Yersinia pestis ompC Outer membrane protein C, porin [A0A5P8YDT4]

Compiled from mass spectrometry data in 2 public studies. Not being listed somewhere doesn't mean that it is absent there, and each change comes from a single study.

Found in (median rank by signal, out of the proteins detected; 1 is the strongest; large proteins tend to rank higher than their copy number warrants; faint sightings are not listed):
- cultured cells: no. 4 of 1600 (1 study)
- flea proventriculus (Yersinia pestis with Xenopsylla cheopis): no. 6 of 1300 (1 study)

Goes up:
- hdfR deletion vs wild type, grown at 37 °C [Yersinia pestis KIM10+ grown in LB broth at 37 °C to mid-exponential phase]: 3.2x (n=5)